XRCC5, X-ray repair cross-complementing protein 5, Homo sapiens (entries 1 to 271 of 1359)

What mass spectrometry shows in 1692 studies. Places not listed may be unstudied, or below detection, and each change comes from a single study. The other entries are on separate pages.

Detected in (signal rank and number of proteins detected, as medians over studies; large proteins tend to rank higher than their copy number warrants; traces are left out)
* prostate tumor orthograft (Homo sapiens with Mus musculus)	rank 5 of 3000 (1 study)
* iPS cells	rank 22 of 3400 (5 studies, 20 to 220)
* naive T cells	rank 31 of 5400 (1 study)
* D283 Med cells	rank 43 of 9600 (1 study)
* JeKo-1 cells	rank 36 of 5500 (1 study)
* Ewing sarcoma xenograft tumors (Homo sapiens with Mus musculus)	rank 37 of 5600 (1 study)
* cortical plate	rank 26 of 2600 (1 study)
* cervical squamous cell carcinoma cells	rank 44 of 6300 (1 study)
* ventricular zone	rank 29 of 2600 (1 study)
* CD4+CCR6+ T cells	rank 41 of 5000 (1 study)
* memory T cells	rank 44 of 5500 (1 study)
* AML blasts	rank 46 of 5800 (2 studies, 22 to 69)
* A673 cells	rank 47 of 5900 (2 studies, 42 to 52)
* LM2 cells	rank 53 of 7400 (1 study)
* CD34+ hematopoietic stem/progenitor cells	rank 54 of 7000 (1 study)
* 293T cells (Homo sapiens with Severe acute respiratory syndrome coronavirus 2)	rank 57 of 7600 (1 study)
* RC-K8 cells	rank 58 of 7800 (1 study)
* WaGa cells (Homo sapiens with Merkel cell polyomavirus)	rank 43 of 4200 (1 study)
* OSU-CLL cells	rank 20 of 840 (1 study)
* embryonic stem cells	rank 58 of 7100 (6 studies, 20 to 240)
* fibroblasts (Homo sapiens with Human betaherpesvirus 5)	rank 60 of 6900 (1 study)
* THP-1 macrophages (Homo sapiens with Vaccinia virus)	rank 62 of 7200 (1 study)
* A549 cells (Homo sapiens with Human adenovirus C serotype 5)	rank 55 of 5600 (1 study)
* medulloblastoma tumor	rank 68 of 8300 (1 study)
* cultured cancer cells	rank 69 of 8300 (1 study)
* MOLT-4 cells	rank 56 of 5600 (2 studies, 46 to 67)
* CD34+ bone marrow cells	rank 49 of 4100 (1 study)
* iPSC-derived neural cells	rank 72 of 8300 (1 study)
* thymus	rank 44 of 3100 (1 study)
* chronic lymphocytic leukemia cells	rank 50 of 3800 (3 studies, 39 to 64)
* medulloblastoma	rank 72 of 7700 (2 studies, 60 to 83)
* peripheral blood leukocytes	rank 52 of 4100 (1 study)
* DAOY cells	rank 63 of 5900 (2 studies, 35 to 91)
* COR-L24 cells	rank 77 of 8500 (1 study)
* SK-N-BE(2) cells (Homo sapiens with Human alphaherpesvirus 3)	rank 63 of 5600 (1 study)
* SaOS-2 cells	rank 64 of 5400 (2 studies, 59 to 68)
* HFFF-TERT fibroblasts (Homo sapiens with human cytomegalovirus)	rank 66 of 5800 (1 study)
* PeTa cells	rank 53 of 3700 (1 study)
* HepAD38 cells	rank 58 of 4400 (1 study)
* THP-1 cells (Homo sapiens with Semliki Forest virus)	rank 62 of 4900 (1 study)
* Panc 10.05 cells	rank 67 of 5500 (1 study)
* low-grade serous ovarian cancer cells	rank 53 of 3400 (1 study)
* conventional CD4+ T cells	rank 50 of 3000 (1 study)
* peripheral blood leukemia cells	rank 69 of 5600 (3 studies, 47 to 78)
* peripheral blood AML blasts	rank 69 of 5500 (1 study)
* T2 cells	rank 64 of 4700 (1 study)
* iPSC-derived neuronal cells	rank 82 of 7600 (1 study)
* SNU-C5 cells (Homo sapiens with Escherichia coli)	rank 91 of 9100 (1 study)
* 451Lu cells	rank 60 of 4000 (1 study)
* SW480 and SW620 cells	rank 58 of 3700 (1 study)
* U1 cells (Homo sapiens with Human immunodeficiency virus 1)	rank 77 of 6400 (1 study)
* Hep3B2.1-7 cells	rank 79 of 6600 (1 study)
* EOL-1 cells	rank 75 of 5900 (1 study)
* MEL202 R625G-DEG cells	rank 88 of 7900 (1 study)
* hESC-derived organoids	rank 84 of 7200 (1 study)
* KG-1a cells	rank 77 of 6000 (1 study)
* 293T cells	rank 74 of 5400 (2 studies, 58 to 89)
* CD3+ T cells	rank 56 of 3100 (1 study)
* SNU-C5 cells	rank 90 of 8000 (1 study)
* 1BR3-hTERT cells	rank 87 of 7400 (1 study)
* KM12 cells	rank 75 of 5500 (2 studies, 54 to 96)
* LNCaP-abl cells	rank 44 of 1900 (1 study)
* SIG-M5 cells	rank 78 of 5800 (1 study)
* MKL-1 cells (Homo sapiens with Merkel cell polyomavirus)	rank 64 of 3900 (1 study)
* Calu-3 cells (Homo sapiens with Severe acute respiratory syndrome coronavirus 2)	rank 90 of 7400 (4 studies, 55 to 140)
* MDA-MB-231-LM2 cells	rank 78 of 5600 (1 study)
* mammary xenograft tumor (Homo sapiens with Mus musculus)	rank 94 of 8100 (1 study)
* Caco-2 cells (Homo sapiens with Severe acute respiratory syndrome coronavirus 2)	rank 74 of 5100 (4 studies, 52 to 180)
* SK-MEL-28 cells	rank 88 of 7000 (2 studies, 84 to 91)
* OCI-AML2 cells	rank 76 of 5200 (2 studies, 61 to 91)
* iPSC-derived cardiac cells	rank 87 of 6800 (1 study)
* regulatory T cells	rank 59 of 3100 (1 study)
* NALM-6 cells	rank 96 of 8100 (1 study)
* SU.86.86 cells	rank 95 of 7900 (1 study)
* SeAx cells	rank 63 of 3500 (1 study)
* SKOV3-IP1 cells	rank 85 of 6300 (1 study)
* Calu-3 cells	rank 94 of 7400 (2 studies, 53 to 130)
* HFFF-TERT fibroblasts	rank 90 of 6900 (2 studies, 43 to 140)
* KG-1 cells	rank 85 of 6000 (1 study)
* LS180 cells	rank 120 of 11000 (1 study)
* OCI-AML3 cells	rank 73 of 4300 (3 studies, 53 to 92)
* HFFF-TERT fibroblasts (Homo sapiens with Vaccinia virus)	rank 92 of 6900 (2 studies, 46 to 140)
* lymphoma cell lines	rank 110 of 9100 (1 study)
* OMM2.3 cells	rank 64 of 3300 (1 study)
* bladder cancer cell lines	rank 78 of 4900 (1 study)
* WM239A cells	rank 96 of 7200 (1 study)
* HCT116 cells	rank 81 of 5100 (34 studies, middle half 66 to 120)
* SKM-1 cells	rank 88 of 6000 (1 study)
* RS4;11 cells	rank 87 of 5800 (1 study)
* SNU-423 cells	rank 93 of 6600 (1 study)
* HEL92.1.7 cells	rank 88 of 5800 (1 study)
* SET-2 cells	rank 89 of 5900 (1 study)
* fibroblasts (Homo sapiens with human cytomegalovirus)	rank 94 of 6600 (1 study)
* Huh7 cells (Homo sapiens with MERS coronavirus)	rank 96 of 6900 (1 study)
* KYSE-270 cells	rank 110 of 8300 (1 study)
* SW1710 cells	rank 59 of 2500 (1 study)
* SF188 cells	rank 62 of 2800 (1 study)
* TEX cells	rank 97 of 6800 (1 study)
* ML-2 cells	rank 90 of 5800 (1 study)
* NCI-H1568 cells	rank 100 of 7200 (1 study)
* Huh7 cells (Homo sapiens with SARS coronavirus)	rank 95 of 6500 (1 study)
* BPH1 cells	rank 47 of 1600 (1 study)
* NB4 cells	rank 83 of 4900 (2 studies, 66 to 100)
* glioma stem cells	rank 100 of 7000 (3 studies, 99 to 110)
* Ewing sarcoma cells	rank 100 of 7300 (1 study)
* acute myeloid leukemia cells	rank 79 of 4300 (1 study)
* enteroids	rank 97 of 6300 (1 study)
* OCI-AML5 cells	rank 94 of 5900 (1 study)
* lentoid bodies	rank 120 of 8700 (1 study)
* ACH-3P cells	rank 63 of 2600 (1 study)
* UPMD2 cells	rank 70 of 3200 (1 study)
* Jurkat cells	rank 88 of 5000 (20 studies, middle half 60 to 140)
* ovarian clear cell carcinoma cells	rank 98 of 6100 (1 study)
* pancreatic duct-like organoids	rank 90 of 5200 (2 studies, 69 to 110)
* WPMY-1 cells	rank 70 of 3100 (1 study)
* UPMM3 cells	rank 72 of 3200 (1 study)
* HUVEC-CS cells	rank 98 of 5900 (1 study)
* induced pluripotent stem cells	rank 110 of 7000 (20 studies, middle half 70 to 140)
* mammary epithelial and breast cancer cell lines	rank 84 of 4300 (1 study)
* HCCLM3 cells	rank 98 of 5800 (1 study)
* low-grade serous ovarian carcinoma cell lines	rank 96 of 5500 (1 study)
* differentiated neural progenitor cells	rank 100 of 5900 (1 study)
* H9 embryonic stem cells	rank 88 of 4600 (1 study)
* intestinal epithelial cell monolayers	rank 97 of 5500 (1 study)
* telencephalic organoids	rank 100 of 5900 (1 study)
* VCaP cells	rank 100 of 6300 (2 studies, 59 to 150)
* H1792 cells	rank 71 of 2900 (1 study)
* 92-1 cells	rank 72 of 2900 (1 study)
* neurons	rank 100 of 5800 (1 study)
* HFFF2 cells (Homo sapiens with Human betaherpesvirus 5)	rank 110 of 6800 (1 study)
* SW620 cells	rank 95 of 5000 (6 studies, 58 to 160)
* C-28/I2 cells	rank 83 of 3800 (1 study)
* HL-60 cells	rank 91 of 4600 (6 studies, 59 to 310)
* umbilical cord blood	rank 63 of 2200 (1 study)
* DKFZ-BT66 cells	rank 100 of 5700 (1 study)
* RD cells (Homo sapiens with Enterovirus A71)	rank 69 of 2600 (1 study)
* LOUCY cells	rank 82 of 3600 (1 study)
* NB1 cells	rank 120 of 8300 (2 studies, 87 to 160)
* renal proximal tubular epithelial cells (Homo sapiens with BK polyomavirus)	rank 120 of 7500 (1 study)
* iPSC-derived midbrain progenitor cells	rank 110 of 6700 (1 study)
* Flp-In 293 cells	rank 120 of 7700 (1 study)
* GP2d cells	rank 110 of 6200 (1 study)
* neural progenitor cells	rank 110 of 5700 (5 studies, 34 to 180)
* renal proximal tubular epithelial cells	rank 120 of 7500 (1 study)
* 1321N1 cells	rank 150 of 11000 (1 study)
* peripheral blood mononuclear cells	rank 110 of 5900 (5 studies, 22 to 430)
* SD-1 cells	rank 110 of 5700 (1 study)
* liver sinusoidal endothelial cells	rank 120 of 6800 (1 study)
* SUM159PT cells	rank 110 of 5600 (6 studies, 54 to 260)
* lymphoblastoid cells	rank 86 of 3600 (2 studies, 65 to 110)
* 2102Ep cells	rank 81 of 3200 (1 study)
* cortical organoids	rank 100 of 4800 (5 studies, 36 to 140)
* OCI-Ly1 cells	rank 130 of 7900 (1 study)
* iPSC-derived neurons	rank 120 of 6800 (6 studies, 97 to 400)
* circulating osteoprogenitor cells	rank 78 of 2900 (1 study)
* double-positive cells	rank 110 of 5800 (1 study)
* HAP1 cells	rank 120 of 7000 (12 studies, middle half 80 to 190)
* prostate tumor xenograft	rank 57 of 1500 (1 study)
* SK-N-BE(2) cells	rank 120 of 6600 (2 studies, 58 to 180)
* pluripotent stem cells	rank 110 of 5600 (1 study)
* iPSC-derived astrocytes (Homo sapiens with JC polyomavirus)	rank 130 of 7600 (1 study)
* H441 cells	rank 130 of 7600 (3 studies, 90 to 150)
* JJN-3 cells	rank 140 of 8400 (1 study)
* RD cells	rank 130 of 7700 (2 studies, 99 to 160)
* RKO cells	rank 110 of 5200 (9 studies, middle half 95 to 180)
* Hs 578T cells	rank 110 of 5600 (2 studies, 100 to 120)
* tumor pericytes	rank 110 of 5600 (1 study)
* NCI-H929 cells	rank 140 of 8500 (1 study)
* RPE1 cells	rank 86 of 3000 (5 studies, 64 to 280)
* BT-474 cells	rank 120 of 5800 (4 studies, 73 to 180)
* SW48 cells	rank 91 of 3400 (1 study)
* bone marrow leukemic blasts	rank 73 of 2200 (1 study)
* Flp-In T-REx 293 cells	rank 140 of 8300 (1 study)
* MM.1S cells	rank 120 of 5600 (8 studies, middle half 100 to 160)
* naive pluripotent stem cells	rank 100 of 4300 (1 study)
* 22Rv1 cells	rank 110 of 5100 (9 studies, middle half 91 to 260)
* A549 cells (Homo sapiens with Simian adenovirus Y25 with Severe acute respiratory syndrome coronavirus 2)	rank 130 of 6400 (1 study)
* N/TERT keratinocytes	rank 110 of 4700 (1 study)
* HMC3 cells	rank 140 of 8100 (2 studies, 130 to 160)
* KBM-7 cells	rank 140 of 7500 (1 study)
* MDA-MB-435 cells	rank 72 of 2000 (1 study)
* U-937 cells	rank 110 of 4900 (7 studies, 47 to 260)
* neural stem cells	rank 150 of 8400 (2 studies, 74 to 220)
* PLB-985 cells	rank 120 of 5900 (1 study)
* HLE-B3 cells	rank 110 of 4600 (1 study)
* tumor	rank 130 of 6200 (1 study)
* KARPAS-45 cells	rank 94 of 3400 (1 study)
* embryoid bodies	rank 140 of 7200 (1 study)
* PL45 cells	rank 81 of 2500 (1 study)
* ChiPS4 cells	rank 100 of 3900 (1 study)
* A549 cells (Homo sapiens with Influenza B virus)	rank 120 of 5300 (1 study)
* cancer cell lines	rank 140 of 6900 (2 studies, 62 to 210)
* HEK293 Flp-In cells	rank 150 of 8400 (1 study)
* PEER cells	rank 95 of 3400 (1 study)
* patient-derived tumoroids	rank 130 of 6600 (1 study)
* iPSC-derived myoblasts	rank 120 of 5700 (1 study)
* CHP-212 cells	rank 72 of 1900 (1 study)
* AsPC-1 cells	rank 100 of 4000 (3 studies, 78 to 120)
* K029A cells	rank 130 of 6600 (1 study)
* UPMM2 cells	rank 91 of 3000 (1 study)
* NT2-D1 cells	rank 120 of 4800 (1 study)
* LNCaP cells	rank 120 of 5000 (8 studies, middle half 100 to 150)
* PSN1 cells	rank 160 of 8900 (1 study)
* H4 cells	rank 120 of 5100 (1 study)
* LNCaP AI cells	rank 140 of 6700 (1 study)
* MDA-MB-468 cells	rank 130 of 5600 (5 studies, 71 to 160)
* HEK293T cells (Homo sapiens with Severe acute respiratory syndrome coronavirus 2)	rank 120 of 5200 (1 study)
* nasal epithelium ALI culture	rank 110 of 4300 (1 study)
* A549-hACE2 cells	rank 140 of 6700 (1 study)
* Ramos cells	rank 110 of 4500 (5 studies, 59 to 180)
* pancreatic neuroendocrine neoplasm	rank 140 of 7000 (1 study)
* Ishikawa cells	rank 120 of 5400 (2 studies, 99 to 150)
* urothelial cells (Homo sapiens with BK polyomavirus)	rank 150 of 7500 (1 study)
* HFF-1 cells (Homo sapiens with Human betaherpesvirus 5)	rank 120 of 5100 (1 study)
* PL-21 cells	rank 130 of 5700 (1 study)
* SW480 cells	rank 140 of 6500 (9 studies, middle half 110 to 160)
* A549 cells (Homo sapiens with Influenza A virus)	rank 150 of 7100 (4 studies, 76 to 200)
* monocytes (Homo sapiens with Zika virus)	rank 93 of 2800 (1 study)
* urothelial cells	rank 150 of 7500 (1 study)
* RH36 cells	rank 110 of 4300 (1 study)
* mesangial cells	rank 140 of 6800 (1 study)
* MM6 cells	rank 140 of 5900 (1 study)
* cerebral organoids	rank 130 of 5400 (9 studies, middle half 89 to 180)
* A549-hACE2 cells (Homo sapiens with Severe acute respiratory syndrome coronavirus 2)	rank 140 of 6700 (1 study)
* T-REx-293 cells	rank 150 of 7100 (2 studies, 140 to 150)
* HFFF-TERT fibroblasts (Homo sapiens with Human betaherpesvirus 5)	rank 150 of 7000 (2 studies, 100 to 190)
* HepG2 cells	rank 130 of 5700 (22 studies, middle half 88 to 170)
* DLD-1 cells	rank 110 of 3800 (9 studies, middle half 81 to 180)
* OKF6/TERT1 cells	rank 110 of 4100 (1 study)
* HPB-ALL cells	rank 100 of 3200 (1 study)
* VM-Cub-1 cells	rank 87 of 2400 (1 study)
* HUVEC	rank 140 of 6000 (7 studies, 92 to 320)
* UT-7 cells	rank 140 of 5900 (1 study)
* CCRF-CEM cells	rank 110 of 3600 (1 study)
* HSMM-C3 cells	rank 120 of 4100 (1 study)
* trophectoderm-like cells	rank 170 of 8600 (1 study)
* pericytes	rank 140 of 6500 (1 study)
* iPSC-derived podocytes	rank 100 of 3400 (1 study)
* placenta barrier model	rank 150 of 7000 (1 study)
* kidney tubular epithelial cells	rank 170 of 9200 (1 study)
* CD4+ T cells	rank 130 of 5200 (4 studies, 43 to 290)
* UMRC-2 cells	rank 89 of 2400 (1 study)
* NCI-H838 cells	rank 100 of 3100 (1 study)
* CD8+ CAR-T cells	rank 150 of 6400 (1 study)
* brain endothelial cells	rank 170 of 8500 (1 study)
* TT cells	rank 160 of 8100 (1 study)
* CD4+ CAR-T cells	rank 130 of 5100 (1 study)
* gastric cancer cell lines	rank 160 of 7500 (1 study)
* OECM-1 cells	rank 150 of 6700 (1 study)
* IGROV1 cells	rank 130 of 5200 (1 study)
* MelJuSo cells	rank 130 of 5000 (2 studies, 120 to 140)
* iPSC-derived retinal pigment epithelium	rank 160 of 7600 (1 study)
* OPM-2 cells	rank 170 of 8100 (1 study)
* MCF7 and T47D cells	rank 160 of 7400 (1 study)
* retinal pigment epithelium	rank 160 of 7100 (1 study)
* stem cell-derived cardiomyocyte aggregates	rank 120 of 4000 (1 study)
* urothelial tumoroids	rank 120 of 3800 (1 study)
* LUHMES cells	rank 130 of 4700 (2 studies, 23 to 240)
* SCC13 cells	rank 120 of 4400 (1 study)
* nasal epithelium ALI culture (Homo sapiens with Severe acute respiratory syndrome coronavirus 2)	rank 120 of 4300 (1 study)
* SW1990 cells	rank 160 of 7000 (1 study)
* A375 cells	rank 140 of 5600 (16 studies, middle half 120 to 220)
* MO3.13 cells	rank 82 of 1800 (4 studies, 45 to 480)
* THP-1 cells	rank 130 of 4400 (20 studies, middle half 84 to 170)
* AC16 cells	rank 150 of 6500 (2 studies, 120 to 190)
* neural stem cell spheroids	rank 99 of 2600 (1 study)
* triple-negative breast cancer cells	rank 92 of 2300 (1 study)
* CD8+ T cell clones	rank 100 of 2800 (1 study)
* ALL-SIL cells	rank 110 of 3300 (1 study)
* HPNE cells	rank 140 of 4900 (1 study)
* Merkel cell carcinoma xenograft tumor (Homo sapiens with Mus musculus)	rank 200 of 11000 (1 study)